HM13 – Histocompatibility minor 13 in Bos taurus

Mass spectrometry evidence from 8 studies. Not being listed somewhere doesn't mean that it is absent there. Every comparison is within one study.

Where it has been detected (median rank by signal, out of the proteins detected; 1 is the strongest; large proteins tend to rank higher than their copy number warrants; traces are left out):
* testis | rank 1100 of 4400 (1 study)
* granulosa cells | rank 1200 of 4100 (1 study)
* kidney | rank 1600 of 5200 (1 study)
* cumulus cells | rank 1100 of 2100 (1 study)
* blastocyst | rank 1200 of 2300 (1 study)
* MDBK cells (Bos taurus with Caprine alphaherpesvirus 1) | rank 1400 of 3100 (1 study)
* MDBK cells | rank 1500 of 3100 (1 study)
* arcuate nucleus | rank 1900 of 4300 (1 study)
* anterior pituitary | rank 2100 of 3800 (1 study)